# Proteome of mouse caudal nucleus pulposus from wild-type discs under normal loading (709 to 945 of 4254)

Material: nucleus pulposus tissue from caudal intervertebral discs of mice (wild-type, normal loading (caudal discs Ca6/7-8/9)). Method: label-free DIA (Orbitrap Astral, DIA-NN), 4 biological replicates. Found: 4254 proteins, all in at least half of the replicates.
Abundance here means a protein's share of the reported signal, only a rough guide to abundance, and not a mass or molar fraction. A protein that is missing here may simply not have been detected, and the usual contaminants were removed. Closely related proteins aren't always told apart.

| gene | name | share (ppm) |
| --- | --- | --- |
| Sar1a | Small COPII coat GTPase SAR1A | 100 |
| Rrbp1 | Ribosome-binding protein 1 | 100 |
| Eif4a3 | Eukaryotic initiation factor 4A-III | 100 |
| Pklr | Pyruvate kinase PKLR | 100 |
| Ndnf | Protein NDNF | 100 |
| Cdipt | CDP-diacylglycerol--inositol 3-phosphatidyltransferase | 100 |
| Pdhb | Pyruvate dehydrogenase E1 component subunit beta, mitochondrial | 100 |
| Kif5b | Kinesin-1 heavy chain | 100 |
| Lancl1 | Glutathione S-transferase LANCL1 | 100 |
| Dync1h1 | Cytoplasmic dynein 1 heavy chain 1 | 100 |
| Mars1 | Methionine--tRNA ligase, cytoplasmic | 100 |
| Rps15a | Small ribosomal subunit protein uS8 | 100 |
| Ssb | Lupus La protein homolog | 100 |
| Tpm1 | Tropomyosin alpha-1 chain | 100 |
| Npc1 | NPC intracellular cholesterol transporter 1 | 100 |
| Tns1 | Tensin-1 | 100 |
| Itga5 | Integrin alpha-5 | 100 |
| Col12a1 | Collagen alpha-1(XII) chain | 100 |
| Lmnb2 | Lamin-B2 | 100 |
| Psmb3 | Proteasome subunit beta type-3 | 100 |
| Scin | Scinderin | 100 |
| Ehd1 | EH domain-containing protein 1 | 100 |
| Ilf2 | Interleukin enhancer-binding factor 2 | 100 |
| Aldh3b1 | Aldehyde dehydrogenase family 3 member B1 | 100 |
| Lap3 | Cytosol aminopeptidase | 100 |
| Psmd14 | 26S proteasome non-ATPase regulatory subunit 14 | 100 |
| Eno3 | Beta-enolase | 100 |
| Fkbp5 | Peptidyl-prolyl cis-trans isomerase FKBP5 | 100 |
| Itga6 | Integrin alpha-6 | 100 |
| Uggt1 | UDP-glucose:glycoprotein glucosyltransferase 1 | 100 |
| Cul1 | Cullin-1 | 100 |
| Cops4 | COP9 signalosome complex subunit 4 | 99 |
| Phldb1 | Pleckstrin homology-like domain family B member 1 | 99 |
| Utrn | Utrophin | 99 |
| Asl | Argininosuccinate lyase | 99 |
| Pcbp2 | Poly(rC)-binding protein 2 | 99 |
| Mgll | Monoglyceride lipase | 99 |
| Endod1 | Endonuclease domain-containing 1 protein | 98 |
| Nceh1 | Neutral cholesterol ester hydrolase 1 | 98 |
| Hdlbp | Vigilin | 98 |
| Prrc1 | Protein PRRC1 | 98 |
| Acot1 | Acyl-coenzyme A thioesterase 1 | 97 |
| Cops6 | COP9 signalosome complex subunit 6 | 97 |
| Slc25a25 | Mitochondrial adenyl nucleotide antiporter SLC25A25 | 97 |
| Fgf1 | Fibroblast growth factor 1 | 97 |
| Syne1 | Nesprin-1 | 97 |
| Pi4k2a | Phosphatidylinositol 4-kinase type 2-alpha | 97 |
| Rbbp9 | Serine hydrolase RBBP9 | 97 |
| Scrn2 | Secernin-2 | 97 |
| Stxbp1 | Syntaxin-binding protein 1 | 97 |
| Gspt1 | Eukaryotic peptide chain release factor GTP-binding subunit ERF3A | 96 |
| Fabp4 | Fatty acid-binding protein, adipocyte | 96 |
| Enoph1 | Enolase-phosphatase E1 | 96 |
| Eppk1 | Epiplakin | 96 |
| Bzw1 | eIF5-mimic protein 2 | 96 |
| Bub3 | Mitotic checkpoint protein BUB3 | 96 |
| Hnrnpk | Heterogeneous nuclear ribonucleoprotein K | 96 |
| Etf1 | Eukaryotic peptide chain release factor subunit 1 | 96 |
| Dhx15 | ATP-dependent RNA helicase DHX15 | 95 |
| Vps26b | Vacuolar protein sorting-associated protein 26B | 95 |
| Coro1b | Coronin-1B | 95 |
| Anp32b | Acidic leucine-rich nuclear phosphoprotein 32 family member B | 95 |
| Rala | Ras-related protein Ral-A | 95 |
| Rab21 | Ras-related protein Rab-21 | 95 |
| Arl6ip5 | PRA1 family protein 3 | 95 |
| Ap1s2 | AP-1 complex subunit sigma-2 | 95 |
| Ptgr2 | Prostaglandin reductase 2 | 95 |
| Ero1a | ERO1-like protein alpha | 95 |
| Rdh11 | Retinol dehydrogenase 11 | 94 |
| Fermt2 | Fermitin family homolog 2 | 94 |
| Arpc3 | Actin-related protein 2/3 complex subunit 3 | 94 |
| Eif5a | Eukaryotic translation initiation factor 5A-1 | 94 |
| Oga | Protein O-GlcNAcase | 94 |
| Mtmr9 | Myotubularin-related protein 9 | 94 |
| Arhgef16 | Rho guanine nucleotide exchange factor 16 | 93 |
| Atp6v0a1 | V-type proton ATPase 116 kDa subunit a 1 | 93 |
| Rell1 | RELT-like protein 1 | 93 |
| Cutc | Copper homeostasis protein cutC homolog | 93 |
| Rpl28 | Large ribosomal subunit protein eL28 | 93 |
| Txnip | Thioredoxin-interacting protein | 93 |
| Vdac3 | Non-selective voltage-gated ion channel VDAC3 | 93 |
| Agl | Glycogen debranching enzyme | 92 |
| Npm1 | Nucleophosmin | 92 |
| Eprs1 | Bifunctional glutamate/proline--tRNA ligase | 92 |
| Ssr4 | Translocon-associated protein subunit delta | 92 |
| Tmem167a | Protein kish-A | 92 |
| Fkbp10 | Peptidyl-prolyl cis-trans isomerase FKBP10 | 92 |
| Lman2 | Vesicular integral-membrane protein VIP36 | 92 |
| Ndrg2 | Protein NDRG2 | 91 |
| Lmo7 | LIM domain only 7 | 91 |
| Eif3c | Eukaryotic translation initiation factor 3 subunit C | 91 |
| Gss | Glutathione synthetase | 91 |
| Htra3 | Serine protease HTRA3 | 91 |
| Strap | Serine-threonine kinase receptor-associated protein | 91 |
| Ogdh | 2-oxoglutarate dehydrogenase complex component E1 | 91 |
| Dhdh | Trans-1,2-dihydrobenzene-1,2-diol dehydrogenase | 91 |
| Mgst1 | Microsomal glutathione S-transferase 1 | 91 |
| Fxr1 | RNA-binding protein FXR1 | 90 |
| Ublcp1 | Ubiquitin-like domain-containing CTD phosphatase 1 | 90 |
| Lpp | Lipoma-preferred partner homolog | 90 |
| Clic4 | Chloride intracellular channel protein 4 | 89 |
| Raly | RNA-binding protein Raly | 89 |
| Csad | Cysteine sulfinic acid decarboxylase | 89 |
| Napa | Alpha-soluble NSF attachment protein | 89 |
| Akr7a2 | Aflatoxin B1 aldehyde reductase member 2 | 89 |
| Mtmr7 | Phosphatidylinositol-3-phosphate phosphatase MTMR7 | 89 |
| Gatd3 | Glutamine amidotransferase-like class 1 domain-containing protein 3, mitochondrial | 89 |
| Srm | Spermidine synthase | 89 |
| Pcyt1a | Choline-phosphate cytidylyltransferase A | 89 |
| Acy3 | N-acyl-aromatic-L-amino acid amidohydrolase (carboxylate-forming) | 88 |
| Prkag1 | 5'-AMP-activated protein kinase subunit gamma-1 | 88 |
| Nmi | N-myc-interactor | 88 |
| P4ha1 | Prolyl 4-hydroxylase subunit alpha-1 | 88 |
| Apeh | Acylamino-acid-releasing enzyme | 88 |
| Q9H552 | __CONT Release 19-Feb-2014 | 88 |
| U2af1 | Splicing factor U2AF 35 kDa subunit | 87 |
| Prune1 | Exopolyphosphatase PRUNE1 | 87 |
| Iqgap2 | Ras GTPase-activating-like protein IQGAP2 | 87 |
| Rps7 | Small ribosomal subunit protein eS7 | 87 |
| Eif4b | Eukaryotic translation initiation factor 4B | 87 |
| Gmpr2 | GMP reductase 2 | 87 |
| Igf2r | Cation-independent mannose-6-phosphate receptor | 87 |
| Ppp2r5a | Serine/threonine-protein phosphatase 2A 56 kDa regulatory subunit alpha isoform | 87 |
| Tmed10 | Transmembrane emp24 domain-containing protein 10 | 87 |
| Ap3d1 | AP-3 complex subunit delta-1 | 87 |
| Gpc1 | Glypican-1 | 87 |
| Dnpep | Aspartyl aminopeptidase | 86 |
| Rock2 | Rho-associated protein kinase 2 | 86 |
| Cdk5 | Cyclin-dependent kinase 5 | 86 |
| Acadvl | Very long-chain specific acyl-CoA dehydrogenase, mitochondrial | 86 |
| Uba3 | NEDD8-activating enzyme E1 catalytic subunit | 86 |
| Ap3b1 | AP-3 complex subunit beta-1 | 86 |
| Prkcsh | Glucosidase 2 subunit beta | 86 |
| Ccs | Copper chaperone for superoxide dismutase | 86 |
| Tmem33 | Transmembrane protein 33 | 86 |
| Mlec | Malectin | 86 |
| Acadl | Long-chain specific acyl-CoA dehydrogenase, mitochondrial | 85 |
| Cfl2 | Cofilin-2 | 85 |
| Dhx9 | ATP-dependent RNA helicase A | 85 |
| Sspn | Sarcospan | 85 |
| Hspa12a | Heat shock 70 kDa protein 12A | 85 |
| Prkaa1 | 5'-AMP-activated protein kinase catalytic subunit alpha-1 | 85 |
| Celsr3 | Cadherin EGF LAG seven-pass G-type receptor 3 | 85 |
| Tmed7 | Transmembrane p24 trafficking protein 7 | 85 |
| Pc | Pyruvate carboxylase, mitochondrial | 85 |
| Hmgb1 | High mobility group protein B1 | 84 |
| Eif3g | Eukaryotic translation initiation factor 3 subunit G | 84 |
| Pfas | Phosphoribosylformylglycinamidine synthase | 84 |
| Rpl24 | Large ribosomal subunit protein eL24 | 84 |
| Adrm1 | Proteasomal ubiquitin receptor ADRM1 | 84 |
| Hk2 | Hexokinase-2 | 84 |
| Nploc4 | Nuclear protein localization protein 4 homolog | 83 |
| Vcl | Vinculin | 83 |
| Rraga | Ras-related GTP-binding protein A | 83 |
| Itprid2 | Protein ITPRID2 | 83 |
| Abce1 | ATP-binding cassette sub-family E member 1 | 83 |
| Alb | Albumin | 83 |
| Psmb8 | Proteasome subunit beta type-8 | 83 |
| Cryzl2 | Quinone oxidoreductase-like protein 2 | 82 |
| Rab35 | Ras-related protein Rab-35 | 82 |
| Nptn | Neuroplastin | 82 |
| Osbp | Oxysterol-binding protein 1 | 82 |
| Setd1a | Histone-lysine N-methyltransferase SETD1A | 82 |
| Fbxo6 | F-box only protein 6 | 82 |
| Hspa1l | Heat shock 70 kDa protein 1-like | 82 |
| Naga | Alpha-N-acetylgalactosaminidase | 82 |
| Rbmxl1 | RNA binding motif protein, X-linked-like-1 | 82 |
| Tgfbi | Transforming growth factor-beta-induced protein ig-h3 | 82 |
| Rheb | GTP-binding protein Rheb | 82 |
| Uqcrc1 | Cytochrome b-c1 complex subunit 1, mitochondrial | 82 |
| Eif3l | Eukaryotic translation initiation factor 3 subunit L | 82 |
| Naglu | Alpha-N-acetylglucosaminidase | 82 |
| Plod2 | Procollagen-lysine,2-oxoglutarate 5-dioxygenase 2 | 82 |
| Decr1 | 2,4-dienoyl-CoA reductase [(3E)-enoyl-CoA-producing], mitochondrial | 82 |
| Dsg2 | Desmoglein-2 | 82 |
| Ndufs1 | NADH-ubiquinone oxidoreductase 75 kDa subunit, mitochondrial | 81 |
| Pabpc1 | Polyadenylate-binding protein 1 | 81 |
| Ehmt2 | Histone-lysine N-methyltransferase EHMT2 | 81 |
| Cops2 | COP9 signalosome complex subunit 2 | 81 |
| P4ha2 | Prolyl 4-hydroxylase subunit alpha-2 | 81 |
| Gsr | Glutathione reductase, mitochondrial | 81 |
| Dync1li2 | Cytoplasmic dynein 1 light intermediate chain 2 | 81 |
| Dnm2 | Dynamin-2 | 80 |
| Pcdh7 | Protocadherin 7 | 80 |
| Tmed2 | Transmembrane emp24 domain-containing protein 2 | 80 |
| Rpl18a | Large ribosomal subunit protein eL20 | 80 |
| Ufd1 | Ubiquitin recognition factor in ER-associated degradation protein 1 | 80 |
| Nif3l1 | NIF3-like protein 1 | 80 |
| Anxa11 | Annexin A11 | 80 |
| Mob2 | MOB kinase activator 2 | 80 |
| Nid1 | Nidogen-1 | 79 |
| Hbb-bs | Beta-globin | 79 |
| Lamtor1 | Ragulator complex protein LAMTOR1 | 79 |
| Fam114a2 | Protein FAM114A2 | 79 |
| U2af2 | Splicing factor U2AF 65 kDa subunit | 79 |
| Snx9 | Sorting nexin-9 | 79 |
| Cd81 | CD81 antigen | 79 |
| Epb41l1 | Band 4.1-like protein 1 | 79 |
| Skt | Sickle tail protein | 79 |
| Cobll1 | Cordon-bleu protein-like 1 | 79 |
| Wdr77 | Methylosome protein WDR77 | 78 |
| Ctsd | Cathepsin D | 78 |
| Apex1 | DNA repair nuclease/redox regulator APEX1 | 78 |
| Eif3i | Eukaryotic translation initiation factor 3 subunit I | 78 |
| Stbd1 | Starch-binding domain-containing protein 1 | 78 |
| Nav2 | Neuron navigator 2 | 78 |
| Ablim1 | Actin-binding LIM protein 1 | 78 |
| Srpx2 | Sushi repeat-containing protein SRPX2 | 78 |
| Bclaf1 | Bcl-2-associated transcription factor 1 | 78 |
| Eif2a | Eukaryotic translation initiation factor 2A | 78 |
| Ybx1 | Y-box-binding protein 1 | 78 |
| Hadh | Hydroxyacyl-coenzyme A dehydrogenase, mitochondrial | 78 |
| Tbc1d17 | TBC1 domain family member 17 | 78 |
| Dhrs7 | Dehydrogenase/reductase SDR family member 7 | 78 |
| Pepd | Xaa-Pro dipeptidase | 77 |
| Rap1gds1 | Rap1 GTPase-GDP dissociation stimulator 1 | 77 |
| Erlin2 | Erlin-2 | 77 |
| Nek9 | Serine/threonine-protein kinase Nek9 | 77 |
| Prmt1 | Protein arginine N-methyltransferase 1 | 77 |
| Spag9 | C-Jun-amino-terminal kinase-interacting protein 4 | 77 |
| Ggct | Gamma-glutamylcyclotransferase | 77 |
| Lgals3 | Galectin-3 | 77 |
| Lactb2 | Endoribonuclease LACTB2 | 77 |
| Nhlrc2 | NHL repeat-containing protein 2 | 76 |
| Sfswap | Splicing factor, suppressor of white-apricot homolog | 76 |
| Eif3d | Eukaryotic translation initiation factor 3 subunit D | 76 |
| Ago2 | Protein argonaute-2 | 76 |
| Lims1 | LIM and senescent cell antigen-like-containing domain protein 1 | 76 |
| Acads | Short-chain specific acyl-CoA dehydrogenase, mitochondrial | 76 |
| Ap1m1 | AP-1 complex subunit mu-1 | 76 |
| Ppat | Amidophosphoribosyltransferase | 75 |
| Kpna4 | Importin subunit alpha-3 | 75 |
| Gnai3 | Guanine nucleotide-binding protein G(i) subunit alpha-3 | 75 |
| Prdx3 | Thioredoxin-dependent peroxide reductase, mitochondrial | 75 |
| Mtco2 | Cytochrome c oxidase subunit 2 | 75 |
| Dlg1 | Disks large homolog 1 | 75 |
| Glrx3 | Glutaredoxin-3 | 74 |